MBNL1, Muscleblind-like protein 1 in Homo sapiens [Q9NR56] (entries 1 to 238 of 715)

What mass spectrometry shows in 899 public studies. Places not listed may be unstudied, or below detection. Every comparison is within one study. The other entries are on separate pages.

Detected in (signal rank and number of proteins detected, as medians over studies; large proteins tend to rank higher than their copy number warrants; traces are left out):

- iPSC-derived dopaminergic neurons  #130 of 8800 (1 study)
- alveoli  #160 of 1400 (1 study)
- OPM-2 cells  #390 of 8100 (1 study)
- LP-1 cells  #480 of 8100 (1 study)
- A431 cells  #510 of 7900 (3 studies, 430 to 4000)
- MD55A3 cells  #580 of 7700 (1 study)
- epithelium overlying fibroblastic foci  #350 of 2500 (1 study)
- LX-2 cells  #720 of 7300 (2 studies, 670 to 760)
- hematopoietic stem cells  #500 of 3500 (1 study)
- CD34+ hematopoietic stem/progenitor cells  #730 of 7000 (1 study)
- blood serum  #330 of 1300 (1 study)
- lymphoma cell lines  #870 of 9100 (1 study)
- DU145 cells  #730 of 6200 (2 studies, 640 to 820)
- RPMI-8226 cells  #630 of 4500 (2 studies, 610 to 650)
- MM6 cells  #740 of 5900 (1 study)
- RS4;11 cells  #760 of 5800 (1 study)
- HSC-6 cells  #570 of 3200 (1 study)
- AML cells  #770 of 5700 (3 studies, 460 to 1900)
- HMC3 cells  #940 of 8100 (2 studies, 750 to 1100)
- skin tumor  #860 of 6500 (1 study)
- EBC-1 cells  #760 of 5000 (2 studies, 640 to 890)
- EOL-1 cells  #830 of 5900 (1 study)
- Mono-Mac-6 cells  #840 of 6000 (1 study)
- B-ALL cells  #470 of 1800 (1 study)
- ML-2 cells  #860 of 5800 (1 study)
- HT-1080 cells  #930 of 6600 (4 studies, 740 to 5700)
- PL-21 cells  #880 of 5700 (1 study)
- low-grade serous ovarian carcinoma cell lines  #860 of 5500 (1 study)
- EA.hy926 cells  #1100 of 7900 (2 studies, 710 to 1400)
- Ramos cells  #900 of 5500 (4 studies, 660 to 1100)
- CD8+ CAR-T cells  #980 of 6400 (1 study)
- OCI-AML5 cells  #940 of 5900 (1 study)
- UT-7 cells  #950 of 5900 (1 study)
- SIG-M5 cells  #980 of 5800 (1 study)
- HEL92.1.7 cells  #990 of 5800 (1 study)
- SW1990 cells  #1100 of 7000 (1 study)
- chronic lymphocytic leukemia cells  #790 of 3600 (2 studies, 670 to 920)
- Flp-In 293 cells  #1200 of 7700 (1 study)
- PSN1 cells  #1300 of 8900 (1 study)
- SW1463 cells  #1300 of 8600 (1 study)
- articular chondrocytes  #1200 of 7200 (1 study)
- leukemic stem/progenitor cells  #1200 of 7800 (1 study)
- induced regulatory T cells  #810 of 3500 (1 study)
- peripheral blood leukemia cells  #1000 of 5600 (3 studies, 1000 to 1200)
- NB4 cells  #1100 of 6000 (1 study)
- HEL cells  #1000 of 5500 (1 study)
- OCI cells  #740 of 2900 (1 study)
- MRC-5 cells  #820 of 3500 (1 study)
- U1 cells (Homo sapiens with Human immunodeficiency virus 1)  #1100 of 6400 (1 study)
- hTERT RPE-1 cells  #1200 of 7100 (3 studies, 950 to 2400)
- mobilized peripheral blood CD34+ cells  #1300 of 8300 (1 study)
- T2 cells  #960 of 4700 (1 study)
- Panc-1 cells  #1100 of 5900 (7 studies, 660 to 2100)
- NCI-H660 cells  #1400 of 9500 (1 study)
- MEG-01 cells  #1200 of 7300 (2 studies)
- HSMM-C3 cells  #900 of 4100 (1 study)
- naive T cells  #1000 of 5400 (1 study)
- HCC1937 cells  #900 of 4100 (1 study)
- BJ-5ta cells  #1100 of 6400 (1 study)
- U937 cells  #1000 of 5400 (4 studies, 740 to 1700)
- SKM-1 cells  #1100 of 6000 (1 study)
- melanoma  #1200 of 7300 (3 studies, 33 to 4900)
- activated CD4+ T cells  #840 of 3400 (1 study)
- HK-2 cells (Homo sapiens with Severe acute respiratory syndrome coronavirus 2)  #950 of 4300 (1 study)
- OCI-AML2 cells  #1100 of 6100 (1 study)
- TIG-3 cells  #1200 of 6700 (1 study)
- PANC-1 and stellate cell co-culture  #680 of 2200 (1 study)
- HT-29 cells  #1300 of 7500 (5 studies, 900 to 2200)
- Merkel cell carcinoma xenograft tumor (Homo sapiens with Mus musculus)  #1500 of 11000 (1 study)
- MV4-11 cells  #1200 of 6700 (5 studies, 530 to 1300)
- imBMEP-A cells  #880 of 3500 (1 study)
- OVCAR-8 cells  #1200 of 6000 (1 study)
- H441 cells  #1300 of 7600 (3 studies, 930 to 1500)
- SCC-25 cells  #860 of 3300 (1 study)
- CD4+ T cells  #1100 of 5200 (4 studies, 500 to 1700)
- H1792 cells  #820 of 2900 (1 study)
- THP-1 cells  #1100 of 5200 (14 studies, middle half 620 to 1500)
- SCaBER cells  #1100 of 5400 (1 study)
- H1299 cells  #1300 of 7300 (3 studies, 1200 to 3900)
- KG-1a cells  #1200 of 6000 (1 study)
- ES-2 cells  #1100 of 4800 (1 study)
- dermal microvascular endothelial cells  #1300 of 6700 (2 studies, 720 to 1800)
- OCI-AML3 cells  #1000 of 4300 (3 studies, 860 to 2700)
- KG-1 cells  #1200 of 6000 (1 study)
- SD-1 cells  #1200 of 5700 (1 study)
- umbilical vein endothelial cells  #1100 of 5400 (5 studies, 510 to 2100)
- dentate gyrus  #1100 of 4900 (1 study)
- KARPAS-45 cells  #900 of 3400 (1 study)
- adipose-derived stem cells  #870 of 3100 (1 study)
- THP-1 macrophages  #1100 of 4900 (7 studies, 960 to 4400)
- OCI-Ly1 cells  #1400 of 7900 (1 study)
- HEK293 Flp-In cells  #1400 of 8400 (1 study)
- PLB-985 cells  #1200 of 5900 (1 study)
- ME-1 cells  #1200 of 5800 (1 study)
- AC16 cells (Homo sapiens with Severe acute respiratory syndrome coronavirus 2)  #1000 of 4400 (1 study)
- bone marrow mesenchymal stromal cells  #1200 of 5800 (1 study)
- peripheral blood leukocytes  #1000 of 4100 (1 study)
- small airway  #820 of 2600 (1 study)
- monocyte-derived macrophages  #1200 of 5700 (6 studies, 970 to 3600)
- MM.1S cells  #1200 of 5900 (5 studies, 700 to 3200)
- RT-112 cells  #810 of 2600 (2 studies, 640 to 980)
- memory T cells  #1200 of 5500 (1 study)
- K029A cells  #1300 of 6600 (1 study)
- thymus  #890 of 3100 (1 study)
- mammary epithelial and breast cancer cell lines  #1100 of 4300 (1 study)
- WM239A cells  #1400 of 7200 (1 study)
- meibomian gland carcinoma cells  #990 of 3800 (1 study)
- AML blasts  #1200 of 5000 (1 study)
- aortic smooth muscle cells  #1200 of 5300 (1 study)
- skin-derived mast cells  #1000 of 4100 (1 study)
- U-87 MG cells  #1400 of 7400 (3 studies, 1100 to 1800)
- Jurkat cells  #1300 of 6500 (15 studies, middle half 1100 to 1800)
- bone marrow mesenchymal progenitor cells  #970 of 3500 (1 study)
- SET-2 cells  #1300 of 5900 (1 study)
- gingival fibroblasts (Homo sapiens with Human alphaherpesvirus 1)  #1200 of 5200 (1 study)
- SUM159PT cells  #1300 of 6000 (4 studies, 360 to 1700)
- RD cells  #1500 of 7700 (2 studies, 1100 to 1800)
- SK-N-SH cells (Homo sapiens with Severe acute respiratory syndrome coronavirus 2)  #1100 of 4600 (1 study)
- A-498 cells  #1400 of 7400 (1 study)
- HFF-1 cells (Homo sapiens with Monkeypox virus)  #920 of 3000 (1 study)
- PC-3 cells  #1300 of 5800 (8 studies, middle half 1100 to 1500)
- HK-2 cells  #1100 of 4600 (2 studies, 400 to 1900)
- HSB-2 cells  #980 of 3300 (1 study)
- synovial fibroblasts  #1300 of 6000 (1 study)
- LOUCY cells  #1000 of 3600 (1 study)
- cultured cancer cells  #1600 of 8300 (1 study)
- iPSC-derived microglia  #1400 of 6700 (2 studies, 1200 to 1700)
- P12-ICHIKAWA cells  #1000 of 3300 (1 study)
- liver sinusoidal endothelial cells  #1500 of 6800 (1 study)
- CCRF-CEM cells  #1100 of 3600 (1 study)
- ALL-SIL cells  #1000 of 3300 (1 study)
- SW48 cells  #1000 of 3400 (1 study)
- HL-60 cells  #1200 of 4600 (6 studies, 920 to 3600)
- HFFF-TERT fibroblasts  #1500 of 6900 (2 studies, 1200 to 1800)
- HFF-1 cells (Homo sapiens with Human betaherpesvirus 5)  #1300 of 5100 (1 study)
- SK-OV-3 cells  #1200 of 4400 (4 studies, 660 to 1600)
- foreskin fibroblasts  #1500 of 7200 (1 study)
- SK-MEL-2 cells  #1500 of 6600 (1 study)
- fibroblasts  #1500 of 7000 (4 studies, 640 to 2600)
- HPAC cells  #1100 of 4100 (2 studies, 960 to 1300)
- skeletal muscle  #840 of 2200 (5 studies, 260 to 1300)
- head and neck squamous cell carcinoma tumor  #1700 of 9200 (1 study)
- HCCLM3 cells  #1400 of 5800 (1 study)
- MOLM-13 cells  #1400 of 5800 (3 studies, 790 to 1500)
- MUTZ-3 cells  #1200 of 4200 (1 study)
- CD8+ T cells  #830 of 2100 (2 studies, 650 to 1000)
- PEER cells  #1000 of 3400 (1 study)
- JeKo-1 cells  #1300 of 5500 (1 study)
- kidney endothelial cells  #1700 of 8500 (1 study)
- HFF-1 cells  #1200 of 4700 (4 studies, 910 to 2600)
- Burkitt lymphoma tumor  #1300 of 4900 (1 study)
- NCI-H1650 cells  #1100 of 3300 (1 study)
- HFFF-TERT fibroblasts (Homo sapiens with Vaccinia virus)  #1500 of 6900 (2 studies, 1200 to 1800)
- T24 cells  #1400 of 6100 (2 studies, 1400 to 1500)
- A375 cells  #1400 of 6100 (11 studies, middle half 970 to 1900)
- RPE1 cells  #1100 of 3800 (4 studies, 880 to 1200)
- kidney tubular epithelial cells  #1800 of 9200 (1 study)
- blood platelets  #1100 of 3700 (2 studies, 380 to 1900)
- HPB-ALL cells  #1000 of 3200 (1 study)
- SUP-T1 cells  #1000 of 3100 (1 study)
- hepatic stellate cells  #1500 of 6400 (1 study)
- SW620 cells  #1500 of 6500 (5 studies, 1200 to 2500)
- nasal epithelium ALI culture  #1200 of 4300 (1 study)
- KBM-7 cells  #1600 of 7500 (1 study)
- luminal progenitor cells  #1400 of 5800 (1 study)
- brain microvascular endothelial cells  #1300 of 4900 (5 studies, 1000 to 2700)
- SQ20B cells  #1100 of 3200 (1 study)
- nasal epithelium ALI culture (Homo sapiens with Severe acute respiratory syndrome coronavirus 2)  #1200 of 4300 (1 study)
- Panc 10.05 cells  #1400 of 5500 (1 study)
- skin fibroblasts  #1200 of 3800 (5 studies, 800 to 1700)
- SK-N-SH cells (Homo sapiens with Japanese encephalitis virus)  #1100 of 3200 (1 study)
- OECM-1 cells  #1600 of 6700 (1 study)
- MNT-1 cells  #1500 of 5800 (2 studies, 1400 to 1500)
- ascending colon  #910 of 2300 (1 study)
- NCH82 cells  #980 of 2600 (1 study)
- lung endothelial cells  #1800 of 8500 (1 study)
- brain endothelial cells  #1800 of 8500 (1 study)
- VL-17A cells  #1500 of 6100 (1 study)
- HUVEC-CS cells  #1500 of 5900 (1 study)
- dermal fibroblasts  #1500 of 5700 (7 studies, 800 to 3100)
- skeletal muscle fibers  #900 of 2100 (2 studies, 670 to 1100)
- bronchial epithelial cells  #1200 of 3600 (2 studies, 560 to 1800)
- testicular peritubular cells  #660 of 1200 (1 study)
- T-ALL cells  #1400 of 4800 (2 studies, 870 to 1800)
- peripheral blood AML blasts  #1500 of 5500 (1 study)
- T cells  #1300 of 4400 (3 studies, 780 to 2100)
- A375R cells  #1500 of 5600 (1 study)
- adrenal gland  #1600 of 6300 (1 study)
- KGN cells  #1300 of 4100 (3 studies, 1200 to 1400)
- prostate cancer cells  #1800 of 8400 (2 studies, 1400 to 2200)
- epithelial cells  #1100 of 2900 (1 study)
- LNCaP cells  #1600 of 6300 (5 studies, 1100 to 2700)
- SiHa cells (Homo sapiens with Human papillomavirus type 16)  #1200 of 3900 (1 study)
- cardiac endothelial cells  #1800 of 8400 (1 study)
- H460 cells  #1600 of 6500 (1 study)
- bone marrow plasma cells  #1400 of 4900 (2 studies, 1100 to 1700)
- SK-N-SH cells (Homo sapiens with West Nile virus)  #1100 of 3200 (1 study)
- K562 cells  #1600 of 6000 (20 studies, middle half 1200 to 1800)
- MOLT-16 cells  #1200 of 3400 (1 study)
- gastric cancer cell lines  #1800 of 7500 (1 study)
- patient-derived glioblastoma cells  #1300 of 4100 (1 study)
- AMO-1 cells  #1300 of 3900 (2 studies, 750 to 1800)
- cartilage chondrocytes  #1100 of 3100 (1 study)
- MCF10A cells  #1400 of 4900 (8 studies, middle half 1300 to 1800)
- GP2d cells  #1600 of 6200 (1 study)
- aortic endothelial cells  #1600 of 6100 (2 studies, 1300 to 1900)
- MIA PaCa-2 cells  #1600 of 5600 (10 studies, middle half 1400 to 2400)
- liver endothelial cells  #1900 of 8400 (1 study)
- fibroblasts (Homo sapiens with Human betaherpesvirus 5)  #1700 of 6900 (1 study)
- THP-1 cells (Homo sapiens with Mycobacterium marinum)  #1100 of 3100 (1 study)
- HaCaT cells  #1400 of 4900 (6 studies, 790 to 1800)
- NCI-H2030 cells  #1600 of 5600 (2 studies, 1400 to 1700)
- GSC456 glioblastoma stem cells  #1700 of 7000 (1 study)
- SCC61 cells  #1200 of 3300 (1 study)
- pericytes (Homo sapiens with Severe acute respiratory syndrome coronavirus 2)  #1700 of 6500 (1 study)
- MDA-MB-231 cells  #1400 of 4500 (29 studies, middle half 1200 to 1800)
- KM12 cells  #1700 of 6700 (1 study)
- Hs 766T cells  #960 of 2100 (1 study)
- NALM-6 cells  #1900 of 8100 (1 study)
- Kasumi-1 cells  #1500 of 5000 (2 studies, 1300 to 1700)
- HCT116 cells  #1500 of 5100 (28 studies, middle half 1300 to 2200)
- pancreatic stellate cells  #1100 of 2600 (2 studies, 550 to 1600)
- OVCAR-3 cells  #2000 of 8700 (2 studies, 1900 to 2100)
- PNT1A cells  #1600 of 5300 (1 study)
- SKOV3-IP1 cells  #1700 of 6300 (1 study)
- U251 cells  #1600 of 5400 (3 studies, 1400 to 3300)
- alveolar type 2 epithelial cells  #1100 of 2600 (1 study)
- MOLT-4 cells  #1600 of 5600 (2 studies)
- SK-N-SH cells  #1300 of 3300 (1 study)
- monocytes  #1300 of 3400 (2 studies, 1100 to 1500)
- honeycomb cyst airway  #1300 of 3500 (1 study)
- kidney tubules  #1500 of 5000 (1 study)
- ovarian tumor  #1900 of 7300 (3 studies, 1200 to 2500)
- pericytes (Homo sapiens with Human immunodeficiency virus 1 with Severe acute respiratory syndrome coronavirus 2)  #1800 of 6500 (1 study)
- cultured adipocytes  #1700 of 6000 (1 study)
- A1847 cells  #1500 of 4400 (1 study)
- iPSC-derived macrophages  #1600 of 5300 (3 studies, 1300 to 2000)
- A549-ACE2 cells (Homo sapiens with Severe acute respiratory syndrome-related coronavirus)  #1700 of 5700 (1 study)